## gpmI 2,3-bisphosphoglycerate-independent phosphoglycerate mutase in Bacillus subtilis

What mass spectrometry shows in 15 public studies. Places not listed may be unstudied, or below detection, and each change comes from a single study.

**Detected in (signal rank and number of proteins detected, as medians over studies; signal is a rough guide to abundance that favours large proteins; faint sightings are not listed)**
- spores and germinating cells: rank 54 of 1500 (1 study)
- pellicle biofilm: rank 89 of 2500 (1 study)
- cultured cells: rank 110 of 1600 (9 studies, middle half 94 to 140)
- spores: rank 120 of 1500 (2 studies)

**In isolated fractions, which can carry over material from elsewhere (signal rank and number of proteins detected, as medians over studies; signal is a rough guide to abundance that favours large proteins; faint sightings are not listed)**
- cultured cells, soluble fraction: rank 70 of 1700 (1 study)
- cultured cells, cytosol: rank 120 of 930 (2 studies)

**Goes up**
- 60 min at 54 °C vs before heat shock, wild type [Bacillus subtilis cultures grown in LB medium at 37 °C]: 2x (n=3)
- ymcA deletion vs wild type, before heat shock [Bacillus subtilis cultures grown in LB medium at 37 °C]: 2.2x (n=3)